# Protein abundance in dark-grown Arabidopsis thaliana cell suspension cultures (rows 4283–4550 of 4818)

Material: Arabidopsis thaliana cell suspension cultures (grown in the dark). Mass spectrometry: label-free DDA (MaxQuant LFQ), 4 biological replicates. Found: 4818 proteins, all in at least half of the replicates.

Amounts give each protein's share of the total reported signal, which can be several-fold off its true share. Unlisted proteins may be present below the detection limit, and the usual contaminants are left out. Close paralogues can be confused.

| gene or accession | protein | share (ppm) |
| --- | --- | --- |
| At4g34480 | Glucan endo-1,3-beta-glucosidase 7 | 6.3 |
| At3g17770 | Dihydroxyacetone kinase | 6.2 |
| NOC3 | Nucleolar complex-associated protein 3 | 6.2 |
| SEC15A | Exocyst complex component SEC15A | 6.2 |
| SCPL29 | Serine carboxypeptidase-like 29 | 6.2 |
| At3g62920 | zinc metalloproteinase aureolysin | 6.1 |
| RPS10 | Small ribosomal subunit protein uS10c | 6.1 |
| AAA1 | Katanin p60 ATPase-containing subunit A1 | 6.1 |
| DIM1A | Ribosomal RNA small subunit methyltransferase | 6.1 |
| ABCA2 | ABC transporter A family member 2 | 6.1 |
| At3g04480 | endoribonuclease | 6.1 |
| At1g45150 | alpha-1%2C6-mannosyl-glycoprotein 2-beta-N-acetylglucosaminyltransferase | 6.1 |
| IMDH1 | 3-isopropylmalate dehydrogenase 1, chloroplastic | 6.1 |
| RECG1 | ATP-dependent DNA helicase homolog RECG1, chloroplastic/mitochondrial | 6.1 |
| BCA5 | Beta carbonic anhydrase 5, chloroplastic | 6.1 |
| At3g21360 | Clavaminate synthase-like protein At3g21360 | 6 |
| At2g43945 | Cysteine sulfinate desulfinase/cysteine desulfurase and related enzymes | 6 |
| At4g36660 | polyol transporter%2C putative (DUF1195) | 6 |
| AT5G58640 | Selenoprotein%2C Rdx type | 6 |
| AT5G58190 | evolutionarily conserved C-terminal region 10 | 6 |
| AFPH2 | AFP homolog 2 | 6 |
| At1g14910 | Putative clathrin assembly protein At1g14910 | 6 |
| PLDZETA1 | Phospholipase D zeta 1 | 6 |
| At2g30105 | LRR repeats and ubiquitin-like domain-containing protein At2g30105 | 6 |
| AT5G54870.2 | inositol-1%2C4%2C5-trisphosphate 5-phosphatase | 6 |
| CKA3 | Casein kinase II subunit alpha-3 | 6 |
| At3g04650 | FAD/NAD(P)-binding oxidoreductase family protein | 5.9 |
| AT4G03200 | catalytics | 5.9 |
| AT3G17340 | ARM repeat superfamily protein | 5.9 |
| AT5G58740.1 | HSP20-like chaperones superfamily protein | 5.9 |
| SWI3A | SWI/SNF complex subunit SWI3A | 5.9 |
| SIRB | Sirohydrochlorin ferrochelatase, chloroplastic | 5.9 |
| At2g42690 | Phospholipase A1-IIdelta | 5.9 |
| GCP2 | Gamma-tubulin complex component 2 | 5.9 |
| At5g12260 | transferring glycosyl group transferase | 5.9 |
| BRXL4 | Protein Brevis radix-like 4 | 5.9 |
| CDKB2-2 | Cyclin-dependent kinase B2-2 | 5.9 |
| UGT72B1 | UDP-glycosyltransferase 72B1 | 5.9 |
| DELTA-ADR | AP-3 complex subunit delta | 5.9 |
| QQT1 | GPN-loop GTPase QQT1 | 5.9 |
| At3g05500 | REF/SRPP-like protein At3g05500 | 5.9 |
| NUP160 | Nuclear pore complex protein NUP160 | 5.9 |
| TIO | Serine/threonine-protein kinase TIO | 5.9 |
| ROS3 | Protein REPRESSOR OF SILENCING 3 | 5.8 |
| PLC2/PLC7 | Phosphoinositide phospholipase C 2 | 5.8 |
| ATS3A | Embryo-specific protein ATS3A | 5.8 |
| AIG2LC | AIG2-like protein C | 5.8 |
| CESA10/CESA1 | Probable cellulose synthase A catalytic subunit 10 [UDP-forming] | 5.8 |
| At1g05910 | ATPase family AAA domain-containing protein At1g05910 | 5.8 |
| RH10 | DEAD-box ATP-dependent RNA helicase 10 | 5.8 |
| AT1G27752 | Ubiquitin system component Cue protein | 5.8 |
| CXE20 | Carboxylesterase 20 | 5.7 |
| MED27 | Mediator of RNA polymerase II transcription subunit 27 | 5.7 |
| CML11 | Calmodulin-like protein 11 | 5.7 |
| At4g09340 | SPla/RYanodine receptor (SPRY) domain-containing protein | 5.7 |
| RABF2A | Ras-related protein RABF2a | 5.7 |
| At3g12410 | Polynucleotidyl transferase%2C ribonuclease H-like superfamily protein | 5.7 |
| At5g49530 | SIN-like family protein | 5.7 |
| TGH | G patch domain-containing protein TGH | 5.7 |
| AT3G06670.1 | binding protein | 5.7 |
| EMB1187 | Probable ethanolamine kinase | 5.6 |
| At5g01460 | LIMR family protein At5g01460 | 5.6 |
| At2g40800 | import inner membrane translocase subunit | 5.6 |
| At3g51730 | saposin B domain-containing protein | 5.6 |
| AT1G29220 | transcriptional regulator family protein | 5.6 |
| At5g17840 | DnaJ/Hsp40 cysteine-rich domain superfamily protein | 5.6 |
| LSG1-2 | GTPase LSG1-2 | 5.6 |
| At1g28400 | GATA zinc finger protein | 5.6 |
| At1g50450 | Saccharopine dehydrogenase | 5.5 |
| NCS6 | Cytoplasmic tRNA 2-thiolation protein 1 | 5.5 |
| HDA2 | Histone deacetylase 2 | 5.5 |
| PRS3 | Ribose-phosphate pyrophosphokinase 3, chloroplastic | 5.5 |
| JMJ30 | Lysine-specific demethylase JMJ30 | 5.5 |
| EHD1 | EH domain-containing protein 1 | 5.5 |
| NFYC1/NFYC4 | Nuclear transcription factor Y subunit C-1 | 5.5 |
| AT2G03780 | Translin family protein | 5.5 |
| FIE | Polycomb group protein FERTILIZATION-INDEPENDENT ENDOSPERM | 5.5 |
| YBEY | Endoribonuclease YBEY, chloroplastic | 5.5 |
| AT1G05320 | myosin heavy chain%2C embryonic smooth protein | 5.5 |
| AT3G13200.1 | Cwf15 / Cwc15 cell cycle control family protein | 5.5 |
| At5g49400 | zinc knuckle (CCHC-type) family protein | 5.4 |
| SKI2 | DExH-box ATP-dependent RNA helicase DExH11 | 5.4 |
| AT2G46890 | 3-oxo-5-alpha-steroid 4-dehydrogenase (DUF1295) | 5.4 |
| At1g71780 | WD repeat protein | 5.4 |
| AT4G33540 | metallo-beta-lactamase family protein | 5.4 |
| At1g24610 | Rubisco methyltransferase family protein | 5.4 |
| POQ | Protein PAL OF QUIRKY | 5.4 |
| AT4G16450.2 | NADH-ubiquinone oxidoreductase | 5.4 |
| PAP9 | Probable plastid-lipid-associated protein 9, chloroplastic | 5.3 |
| TPR3 | Topless-related protein 3 | 5.3 |
| SHM7 | Serine hydroxymethyltransferase 7 | 5.3 |
| U2AF65B | Splicing factor U2af large subunit B | 5.3 |
| At2g44020 | Mitochondrial transcription termination factor family protein | 5.3 |
| PEX1 | Peroxisomal ATPase PEX1 | 5.3 |
| JMJ22 | Arginine-specific demethylase JMJ22 | 5.3 |
| CID11/CID12 | Polyadenylate-binding protein-interacting protein 11 | 5.3 |
| At2g39750 | Probable methyltransferase PMT11 | 5.3 |
| GRXC5 | Glutaredoxin-C5, chloroplastic | 5.3 |
| XRN4 | 5'-3' exoribonuclease 4 | 5.3 |
| HAL3A | Phosphopantothenoylcysteine decarboxylase | 5.2 |
| AT3G49320 | Metal-dependent protein hydrolase | 5.2 |
| BHLH147 | Transcription factor bHLH147 | 5.1 |
| CLSC5 | Probable methyltransferase At1g29790 | 5.1 |
| PDP3 | PWWP domain-containing protein 3 | 5.1 |
| At2g28360 | SIT4 phosphatase-associated family protein | 5.1 |
| LON2 | Lon protease homolog 2, peroxisomal | 5.1 |
| STR11 | Rhodanese-like domain-containing protein 11, chloroplastic | 5.1 |
| ISA2 | Isoamylase 2, chloroplastic | 5.1 |
| AT1G53120 | RNA-binding S4 domain-containing protein | 5.1 |
| AT1G18270 | ketose-bisphosphate aldolase class-II family protein | 5.1 |
| MEMB11 | Membrin-11 | 5.1 |
| AT5G18630 | alpha/beta-Hydrolases superfamily protein | 5 |
| STP13 | Sugar transport protein 13 | 5 |
| AT5G21140.1 | embryo defective 1379 | 5 |
| UBP2 | Ubiquitin carboxyl-terminal hydrolase 2 | 5 |
| AT1G52320 | kinesin-like protein | 5 |
| NQR | NADPH:quinone oxidoreductase | 5 |
| At5g19050 | alpha/beta-Hydrolases superfamily protein | 5 |
| MAP65-2 | 65-kDa microtubule-associated protein 2 | 5 |
| At4g02820 | Pentatricopeptide repeat-containing protein At4g02820, mitochondrial | 4.9 |
| At1g14210 | Ribonuclease T2 family protein | 4.9 |
| At4g36520 | Chaperone DnaJ-domain superfamily protein | 4.9 |
| RUG3 | RCC1 domain-containing protein RUG3, mitochondrial | 4.9 |
| HHL1 | Protein HHL1, chloroplastic | 4.9 |
| AT3G24080 | KRR1 family protein | 4.9 |
| AT1G11480 | eukaryotic translation initiation factor-like protein | 4.9 |
| At5g53770 | Nucleotidyltransferase family protein | 4.9 |
| At4g06599 | Ubiquitin-like domain-containing CTD phosphatase | 4.9 |
| At1g54780 | UPF0603 protein At1g54780, chloroplastic | 4.9 |
| CKL5 | Casein kinase 1-like protein 5 | 4.9 |
| CP2 | 2-oxoglutarate and iron-dependent oxygenase domain-containing protein CP2 | 4.9 |
| RNR2A | Ribonucleoside-diphosphate reductase small chain A | 4.9 |
| PFK2 | ATP-dependent 6-phosphofructokinase 2 | 4.9 |
| ISA1 | Isoamylase 1, chloroplastic | 4.8 |
| PILS6 | Protein PIN-LIKES 6 | 4.8 |
| AT1G71240 | chromosome-partitioning protein%2C putative (DUF639) | 4.8 |
| AT3G20920 | translocation protein-like protein | 4.8 |
| FTRA2 | Ferredoxin-thioredoxin reductase subunit A2, chloroplastic | 4.8 |
| SCPL50 | Serine carboxypeptidase-like 50 | 4.8 |
| LLG1 | GPI-anchored protein LLG1 | 4.8 |
| AT1G26160 | Metal-dependent phosphohydrolase | 4.8 |
| NET2D | Protein NETWORKED 2D | 4.8 |
| At3g60660 | SKA complex subunit 1 homolog | 4.8 |
| REC2 | Protein REDUCED CHLOROPLAST COVERAGE 2 | 4.8 |
| HDA5 | Histone deacetylase 5 | 4.8 |
| At3g19120 | PIF / Ping-Pong family of plant transposase | 4.7 |
| GLN1-2 | Glutamine synthetase cytosolic isozyme 1-2 | 4.7 |
| TSB2 | Tryptophan synthase beta chain 2, chloroplastic | 4.7 |
| AT4G28300 | formin-like protein (DUF1421) | 4.7 |
| PPD4 | PsbP domain-containing protein 4, chloroplastic | 4.7 |
| At5g11960 | Probable magnesium transporter NIPA9 | 4.7 |
| At3g51250 | Senescence/dehydration-associated protein At3g51250 | 4.7 |
| BSK3/BSK4 | Serine/threonine-protein kinase BSK3 | 4.7 |
| MTACP2 | Acyl carrier protein 3, mitochondrial | 4.7 |
| AT5G47860.1 | Gut esterase (DUF1350) | 4.7 |
| AT5G22875 | transmembrane protein | 4.6 |
| ZFN1 | Zinc finger CCCH domain-containing protein 33 | 4.6 |
| PIR | Protein PIR | 4.6 |
| At5g42470 | BRCA1-A complex subunit BRE-like protein | 4.6 |
| KIN14N/KIN14M | Kinesin-like protein KIN-14N | 4.6 |
| At1g07310 | Calcium-dependent lipid-binding (CaLB domain) family protein | 4.6 |
| GRXC1 | Glutaredoxin-C1 | 4.6 |
| AT5G49540 | Rab5-interacting family protein | 4.6 |
| FPA | Flowering time control protein FPA | 4.5 |
| PRT1 | E3 ubiquitin-protein ligase PRT1 | 4.5 |
| FKBP15-1 | Peptidyl-prolyl cis-trans isomerase FKBP15-1 | 4.5 |
| NIA1 | Nitrate reductase [NADH] 1 | 4.5 |
| ABCA9 | ABC transporter A family member 9 | 4.5 |
| DRG1 | Developmentally-regulated G-protein 1 | 4.5 |
| B'BETA | Serine/threonine protein phosphatase 2A 57 kDa regulatory subunit B' beta isoform | 4.5 |
| At1g48650 | DExH-box ATP-dependent RNA helicase DExH3 | 4.5 |
| At1g06730 | pfkB-like carbohydrate kinase family protein | 4.5 |
| At1g02150 | Pentatricopeptide repeat-containing protein At1g02150 | 4.5 |
| At5g23390 | polygalacturonase inhibitor (DUF639) | 4.5 |
| AT4G02720.1 | Ras-induced vulval development antagonist protein | 4.5 |
| At2g23120 | Late embryogenesis abundant protein%2C group 6 | 4.5 |
| At5g65960 | GTP binding protein | 4.5 |
| AT4G08230 | glycine-rich protein | 4.5 |
| AT1G62110.1 | Mitochondrial transcription termination factor family protein | 4.4 |
| VPS36 | Vacuolar protein sorting-associated protein 36 | 4.4 |
| At4g33760 | Aspartate--tRNA ligase, chloroplastic/mitochondrial | 4.4 |
| AT3G43540 | initiation factor 4F subunit (DUF1350) | 4.4 |
| NFXL1 | NF-X1-type zinc finger protein NFXL1 | 4.4 |
| AT4G30990 | ARM repeat superfamily protein | 4.4 |
| PPAN | Peter Pan-like protein | 4.4 |
| ATG6 | Beclin-1-like protein | 4.4 |
| At5g04710 | Zn-dependent exopeptidases superfamily protein | 4.3 |
| At3g02490 | Pentatricopeptide repeat-containing protein At3g02490, mitochondrial | 4.3 |
| SRP9 | Signal recognition particle 9 kDa protein | 4.3 |
| STR16 | Thiosulfate sulfurtransferase 16, chloroplastic | 4.3 |
| At2g34570 | PIN domain-like family protein | 4.3 |
| At4g08960 | phosphotyrosyl phosphatase activator (PTPA) family protein | 4.3 |
| TAF5 | Transcription initiation factor TFIID subunit 5 | 4.3 |
| AT4G36960 | RNA-binding (RRM/RBD/RNP motifs) family protein | 4.3 |
| At5g48800 | BTB/POZ domain-containing protein At5g48800 | 4.3 |
| AT3G24530 | AAA-type ATPase family protein / ankyrin repeat family protein | 4.3 |
| At5g56590 | Glucan endo-1,3-beta-glucosidase 13 | 4.3 |
| PV42A | SNF1-related protein kinase regulatory subunit gamma-like PV42a | 4.2 |
| UGT75B1 | UDP-glycosyltransferase 75B1 | 4.2 |
| ADK | Adenylate kinase 1, chloroplastic | 4.2 |
| AT1G59710 | actin cross-linking protein (DUF569) | 4.2 |
| ABCI20 | ABC transporter I family member 20 | 4.2 |
| At5g66720 | Probable protein phosphatase 2C 80 | 4.2 |
| At2g38430 | DUF7903 domain-containing protein | 4.1 |
| AT3G62080 | SNF7 family protein | 4.1 |
| At3g61520 | Pentatricopeptide repeat-containing protein At3g61520, mitochondrial | 4.1 |
| EZA1 | Histone-lysine N-methyltransferase EZA1 | 4.1 |
| AT4G01000 | Ubiquitin-like superfamily protein | 4.1 |
| AT1G02890 | AAA-type ATPase family protein | 4.1 |
| DSP1 | Inositol diphosphatase DSP1 | 4.1 |
| RPA3A | Replication protein A 14 kDa subunit A | 4.1 |
| PGPS1 | CDP-diacylglycerol--glycerol-3-phosphate 3-phosphatidyltransferase 1, chloroplastic/mitochondrial | 4.1 |
| At2g34050 | ATP synthase F1 complex assembly factor | 4.1 |
| ARF7 | Auxin response factor 7 | 4 |
| EMB86 | Alanine--tRNA ligase, chloroplastic/mitochondrial | 4 |
| MDC12.19 | Protein GET4 | 4 |
| At4g00750 | Probable methyltransferase PMT15 | 4 |
| VPS35B | Vacuolar protein sorting-associated protein 35B | 4 |
| AT5G50640.1 | CBS/octicosapeptide/phox/Bemp1 domain protein | 4 |
| At5g10060 | ENTH/VHS family protein | 4 |
| NMAT2 | Nuclear intron maturase 2, mitochondrial | 4 |
| At2g18245 | alpha/beta-Hydrolases superfamily protein | 4 |
| VPS3 | Vacuolar sorting protein 3 | 4 |
| At3g52760 | Integral membrane Yip1 family protein | 4 |
| NOI4 | Protein NOI4 | 4 |
| UBP26 | Ubiquitin carboxyl-terminal hydrolase 26 | 3.9 |
| AT3G18430 | Calcium-binding EF-hand family protein | 3.9 |
| IYO | Transcriptional elongation regulator MINIYO | 3.9 |
| AT3G48060 | protein SUO | 3.9 |
| MSI5 | WD-40 repeat-containing protein MSI5 | 3.9 |
| RING1A | Putative E3 ubiquitin-protein ligase RING1a | 3.9 |
| EREL1 | PX domain-containing protein EREL1 | 3.9 |
| At5g07900 | Mitochondrial transcription termination factor family protein | 3.9 |
| AT4G38420 | SKU5 similar 9 | 3.9 |
| PRP38 | Pre-mRNA-splicing factor 38 | 3.9 |
| At1g01730 | T1N6.14 protein | 3.8 |
| At2g41950 | DNA-directed RNA polymerase subunit beta | 3.8 |
| At1g06690 | Uncharacterized oxidoreductase At1g06690, chloroplastic | 3.8 |
| GAUT10 | Probable galacturonosyltransferase 10 | 3.8 |
| CENH3 | Histone H3-like centromeric protein CENH3 | 3.8 |
| AT3G26910 | hydroxyproline-rich glycoprotein family protein | 3.8 |
| UBC6 | Ubiquitin-conjugating enzyme E2 6 | 3.8 |
| SMG7 | Nonsense-mediated mRNA decay factor SMG7 | 3.8 |
| BGAL10 | Beta-galactosidase 10 | 3.8 |
| AT5G05480.1 | Peptide-N4-(N-acetyl-beta-glucosaminyl)asparagine amidase A protein | 3.8 |
| SKIP16 | F-box protein SKIP16 | 3.8 |
| EYA | Protein phosphatase EYA | 3.8 |
| ALA2 | Phospholipid-transporting ATPase 2 | 3.8 |
| UPL6 | E3 ubiquitin-protein ligase UPL6 | 3.8 |
| AT3G10030 | aspartate/glutamate/uridylate kinase family protein | 3.8 |
| EXPB3 | Expansin-B3 | 3.7 |
| SQD2 | Sulfoquinovosyl transferase SQD2 | 3.7 |
| IAN9 | Immune-associated nucleotide-binding protein 9 | 3.7 |
| AT5G23760.1 | Copper transport protein family | 3.7 |
| ARL8C | ADP-ribosylation factor-like protein 8c | 3.7 |
| AMC1 | Metacaspase-1 | 3.7 |
| AT5G09890 | Protein kinase family protein | 3.7 |
| At1g71170 | Probable 3-hydroxyisobutyrate dehydrogenase-like 2, mitochondrial | 3.7 |
| TBL16 | Protein trichome birefringence-like 16 | 3.7 |
| PSAE1 | Photosystem I reaction center subunit IV A, chloroplastic | 3.7 |
| AT5G38660 | acclimation of photosynthesis to environment | 3.7 |
| At4g02530 | Thylakoid lumenal 16.5 kDa protein, chloroplastic | 3.7 |
| AT3G03010 | Peptidyl-tRNA hydrolase II (PTH2) family protein | 3.7 |
| AT3G61670 | extra-large G-like protein%2C putative (DUF3133) | 3.6 |
| SYCO | Cysteine--tRNA ligase, chloroplastic/mitochondrial | 3.6 |
| CID7 | Polyadenylate-binding protein-interacting protein 7 | 3.6 |
| KELP | RNA polymerase II transcriptional coactivator KELP | 3.6 |
| IP5P3 | Type IV inositol polyphosphate 5-phosphatase 3 | 3.6 |